== GJB3 – Gap junction beta-3 protein in Homo sapiens ==

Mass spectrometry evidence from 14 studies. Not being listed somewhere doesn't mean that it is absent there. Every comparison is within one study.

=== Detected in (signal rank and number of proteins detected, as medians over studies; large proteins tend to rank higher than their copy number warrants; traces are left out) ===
• SNU-C5 cells (Homo sapiens with Escherichia coli); rank 3700 of 9100 (1 study)
• SNU-C5 cells; rank 3500 of 8000 (1 study)
• N/TERT-1 keratinocytes; rank 3200 of 6900 (1 study)
• HaCaT cells; rank 3300 of 6600 (1 study)
• MCF10A cells; rank 3400 of 6300 (1 study)
• colon organoids; rank 4400 of 7500 (1 study)
• HaCaT cells (Homo sapiens with Human alphaherpesvirus 1); rank 4200 of 6600 (1 study)
• KM12 cells; rank 4300 of 6700 (1 study)
• NCI-H1568 cells; rank 4400 of 7200 (1 study)
• KYSE-270 cells; rank 4800 of 8300 (1 study)
• SU.86.86 cells; rank 4900 of 7900 (1 study)
• colon goblet cells; rank 4600 of 6800 (1 study)

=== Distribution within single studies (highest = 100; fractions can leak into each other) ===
• stomach cancer cell lines 100, thyroid cancer cells 27
• HCC1954 cells 100, HCC1937 cells 88, HCC70 cells 53, LCC2 cells 27, down to SK-BR-3 cells 23
• SUM149PT cells 100, BT-20 cells 51, HCC1143 cells 41, HCC38 cells 22, down to MCF7 cells 8
• Jurkat cells 100, HEK293T cells 76, CAL-33 cells 69, SK-N-AS cells 38
• fractions of MDA-MB-231 cells: large extracellular vesicles 100, motile vesicles 53, small extracellular vesicles 9, blebbisomes 5

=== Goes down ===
• human 22Rv1 prostate cancer cells vs human RWPE-1 benign prostate epithelial cells | 22Rv1 prostate cancer cells vs benign RWPE-1 cells, both in MEM | quantified only in RWPE-1 MEM (n=3)
• human LNCaP prostate cancer cells vs human RWPE-1 benign prostate epithelial cells | LNCaP prostate cancer cells vs benign RWPE-1 cells, both in MEM | quantified only in RWPE-1 MEM (n=3)
• human PC3 prostate cancer cells vs human RWPE-1 benign prostate epithelial cells | PC3 prostate cancer cells vs benign RWPE-1 cells, both in MEM | quantified only in RWPE-1 MEM (n=3)

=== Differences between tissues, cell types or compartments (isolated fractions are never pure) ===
• Homo sapiens | cultured fibroblasts vs cultured keratinocytes | quantified only in keratinocytes (n=5)